Title: PKP2, Uncharacterized protein, Gallus gallus

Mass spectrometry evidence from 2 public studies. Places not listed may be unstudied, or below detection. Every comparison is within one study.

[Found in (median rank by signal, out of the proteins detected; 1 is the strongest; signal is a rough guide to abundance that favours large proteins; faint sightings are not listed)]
bursa of Fabricius (Gallus gallus with Reticuloendotheliosis virus): #1500 of 5600 (1 study)

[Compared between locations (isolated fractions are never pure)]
migrasomes (collagen) vs cell body, in Gallus gallus embryo cells: 1.5-fold lower (n=3)
migrasomes (trypsin) vs cell body, in Gallus gallus embryo cells: 1.3-fold lower (n=2)